## Golgin104, Golgin 104 in Drosophila melanogaster [Q9VV40]

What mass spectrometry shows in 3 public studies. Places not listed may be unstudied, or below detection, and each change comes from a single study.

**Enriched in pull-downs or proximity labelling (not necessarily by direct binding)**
streptavidin pull-downs of biotinylated proteins from flies with pan-neuronal expression of TurboID-Rab2 | active TurboID-Rab2 Q65L vs inactive TurboID-Rab2 S20N | quantified only in Rab2 Q65L active (n=4)
anti-GFP pull-downs from salivary glands of third instar Drosophila melanogaster larvae | MIM-Emerald pull-down vs yw control pull-down | quantified only in MIM-Emerald (n=4)

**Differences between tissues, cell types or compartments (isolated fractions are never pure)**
Drosophila melanogaster | jump muscle vs flight muscle | 1.5x lower (n=2)